Mus musculus Znf740 Zinc finger protein 740

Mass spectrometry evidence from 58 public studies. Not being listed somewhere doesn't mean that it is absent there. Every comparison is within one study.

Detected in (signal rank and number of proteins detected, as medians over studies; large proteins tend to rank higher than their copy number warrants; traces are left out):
• kidney glomerulus  #1300 of 8800 (1 study)
• retina  #2500 of 6100 (3 studies, 1000 to 3100)
• bone marrow monocytes  #2400 of 4100 (1 study)
• intestinal crypts  #2400 of 4100 (1 study)
• B cells  #3100 of 6000 (1 study)
• GT1-7 cells  #2600 of 4200 (1 study)
• microglia  #3500 of 7000 (5 studies, 2300 to 4800)
• bone marrow inflammatory monocytes  #3400 of 6700 (1 study)
• hematopoietic progenitor cells  #3400 of 6600 (1 study)
• CD4+ T cells  #3500 of 7100 (7 studies, 1100 to 4300)
• spleen B cells  #3300 of 5900 (2 studies, 3000 to 3500)
• naive CD4+ T cells  #2900 of 4500 (1 study)
• T cells  #2800 of 4000 (1 study)
• anterior presomitic mesoderm  #4000 of 7800 (1 study)
• mIMCD-3 cells  #3100 of 4700 (1 study)
• activated B cells  #4000 of 7800 (2 studies, 3100 to 4900)
• NSC-34 cells  #3600 of 6300 (1 study)
• tenocytes  #4000 of 6200 (1 study)
• blood progenitor cells  #4700 of 8300 (1 study)
• blood myeloid cells  #4000 of 6000 (1 study)
• liver  #4400 of 6800 (2 studies, 4100 to 4600)
• bone marrow-derived macrophages  #4700 of 7800 (1 study)
• thoracic aorta  #4800 of 7900 (1 study)
• glomerulus  #4300 of 6300 (1 study)
• lung  #5200 of 9100 (2 studies, 4500 to 5900)
• spinal cord macrophages  #5000 of 8400 (1 study)
• B16-F10 cells  #5000 of 7400 (1 study)
• glomeruli  #5900 of 9700 (1 study)
• posterior presomitic mesoderm  #5100 of 7400 (1 study)
• somites  #5200 of 7500 (1 study)
• primary neurons  #5800 of 9200 (1 study)

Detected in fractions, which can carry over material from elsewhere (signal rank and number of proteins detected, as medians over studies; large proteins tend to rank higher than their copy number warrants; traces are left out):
• C2C12 cells, nucleus  #1300 of 5800 (1 study)

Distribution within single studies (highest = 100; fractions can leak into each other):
• microglia 100, cultured microglia 4
• fractions of neural stem cells: nucleus 100, whole 18, cytosol 12

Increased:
• primary B cells from mouse lymph nodes, activated in culture | rapamycin vs no rapamycin, both with anti-IgM + anti-CD40 + IL-4 | 4.3-fold (n=3)
• primary B cells from mouse lymph nodes | MYCi361 vs untreated, both activated | 2.1-fold (n=3)
• CD8 T cells from spleen of mice | Ant2 knockout vs wild type | quantified only in Ant2 knockout (n=5)
• mouse embryonic fibroblasts and early iPSC colonies during reprogramming with Yamanaka factors | CYLD-deficient vs wild-type, day 4 of reprogramming | quantified only in KO day 4 (n=3)
• mouse embryonic stem cell-derived gastruloids | 96 h vs 0 h | 1.5-fold (n=3)
• splenic B cells from adult C57BL/6J mice | fluvastatin pre-treatment vs none, both LPS + IL-4 in cholesterol-free medium | 1.7-fold (n=4)

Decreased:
• primary B cells from mouse lymph nodes, activated in culture | LPS + IL-4 stimulation vs naive | 2.8-fold (n=3)
• primary B cells from mouse lymph nodes | activated vs naive | 5.2-fold (n=3)
• CD19+ B cells sorted from lymph nodes of adult C57BL/6 mice | LPS and IL-4 (24 h) vs naive | 3-fold (n=3)
• B cells purified from lymph nodes of adult C57BL/6 mice | anti-CD40 + IL-4 (40 h) vs naive | 1.6-fold (n=3)
• B cells purified from lymph nodes of adult C57BL/6 mice | anti-IgM (40 h) vs naive | 2.8-fold (n=3)
• B cells purified from lymph nodes of adult C57BL/6 mice | anti-IgM + anti-CD40 (40 h) vs naive | 4.4-fold (n=3)
• B cells purified from lymph nodes of adult C57BL/6 mice | anti-IgM + anti-CD40 + IL-4 (40 h) vs naive | 4.3-fold (n=3)
• B cells purified from lymph nodes of adult C57BL/6 mice | anti-IgM + IL-4 (40 h) vs naive | 3.2-fold (n=3)
• membrane fraction of bone marrow cells from INR leukemic mice co-cultured with bone marrow endothelial cells | Compound 27 Elovl1 inhibitor (7 days) vs vehicle | quantified only in 7 d vehicle (n=3)
• primary CD4+ T cells from mice transduced with a Foxk1 vector vs primary CD4+ T cells from mice transduced with an empty vector | FOXK1 overexpression vs empty vector, both activated with CD3/CD28 for 24 h | 1.8-fold (n=4)
• primary CD4+ T cells from mice transduced with an empty vector | CD3/CD28 activation for 48 h vs non-stimulated, empty vector | 1.8-fold (n=4)
• CD8+ T cells from wild-type mice | CD3/CD28 stimulation for 48 h vs not stimulated, Foxk1 knockout | 2.5-fold (n=4)
• EpCAM+ colonic epithelial cells sorted from distal colon of C57BL/6 mice | C. rodentium-attached vs non-attached cells, wild-type infection at 6 dpi | 1.5-fold (n=3)
• epiblast-like cells differentiated for 48 h from mouse J1 embryonic stem cells vs naive mouse J1 embryonic stem cells cultured in 2i/LIF | epiblast-like cells (48 h differentiation) vs naive embryonic stem cells, both wild type | 1.6-fold (n=3)
• kidney of C57BL/6J mice | 4 weeks vs 1 week of age | 1.6-fold (n=10)
• cultured primary mouse mast cells | IgE, IL-4 and IL-33 vs untreated | 1.7-fold (n=4)
• subcutaneous white adipose tissue of male C57BL/6J mice | cold (5 °C) vs thermoneutral (30 °C), 3 weeks | 2.3-fold (n=5)

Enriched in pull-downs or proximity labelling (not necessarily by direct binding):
• anti-mAID pull-downs from nuclear extracts of mouse embryonic stem cells with endogenous BRD2-mAID-V5 | BRD2 (anti-mAID) pull-down vs IgG control | 11-fold (n=3)
• chromatin immunoprecipitates from formaldehyde-crosslinked lung of C57BL/6N mice | BMAL1 pull-down vs IgG control, ZT7 | quantified only in BMAL1 ZT7 (n=3)

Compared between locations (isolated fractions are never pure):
• mouse neural stem cells | nucleus vs whole cell input | 5.6-fold higher (n=4)
• mouse neural stem cells | nucleus vs cytosol | 8.2-fold higher (n=4)

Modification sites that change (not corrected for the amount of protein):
• S19 phosphorylation (Q6NZQ6): mouse Ba/F3 pro-B cells expressing JAK2 | JAK2 V617F vs wild-type JAK2, both untreated | 3.2-fold lower (n=4)
• S19 phosphorylation (Q6NZQ6): mouse Ba/F3 pro-B cells expressing JAK2 V617F | Ybx1 shRNA knockdown vs non-targeting shRNA | 4-fold lower (n=4)
• S19 phosphorylation (Q6NZQ6): mouse Ba/F3 cells expressing FLT3-ITD with the insertion in the juxtamembrane domain | quizartinib (24 h) vs untreated | 1.7-fold higher (n=4)
• S19 phosphorylation (Q6NZQ6): mouse embryonic stem cells (E14TG2a) differentiated towards epiblast-like cells | 72 h of epiblast-like cell induction vs untreated | 2.3-fold lower (n=4)
• S44 phosphorylation (Q8NDX6): Erk1-knockout, Erk2-null mouse embryonic stem cells expressing analogue-sensitive Erk2 Q103A and inducible cRAF-ErT2 | 4OHT induction of cRAF-ErT2 (2 h) vs non-induced, both with DMSO | 1.6-fold lower (n=3)
• S44 phosphorylation (Q8NDX6): Erk1-knockout, Erk2-null mouse embryonic stem cells expressing analogue-sensitive Erk2 Q103A and inducible cRAF-ErT2 | 1-NM-PP1 vs DMSO pretreatment, both with 4OHT induction | 1.3-fold higher (n=3)